## C4B63_14g92 (Saposin B-type domain-containing protein), Trypanosoma cruzi

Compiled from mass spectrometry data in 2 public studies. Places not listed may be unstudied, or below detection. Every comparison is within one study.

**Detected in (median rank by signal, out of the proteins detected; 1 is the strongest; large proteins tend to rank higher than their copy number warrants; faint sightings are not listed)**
- trypomastigotes  no. 1400 of 2300 (1 study)

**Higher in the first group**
- cell-derived trypomastigotes vs epimastigotes [Trypanosoma cruzi Sylvio X10 cell culture-derived trypomastigotes from infected H9-C2 cardiomyocyte cultures vs Trypanosoma cruzi Sylvio X10 epimastigotes from axenic culture]: 1.8-fold (n=4)

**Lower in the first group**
- metacyclic trypomastigotes vs epimastigotes [Trypanosoma cruzi Sylvio X10 metacyclic trypomastigotes purified from culture vs Trypanosoma cruzi Sylvio X10 epimastigotes from axenic culture]: 1.5-fold (n=4)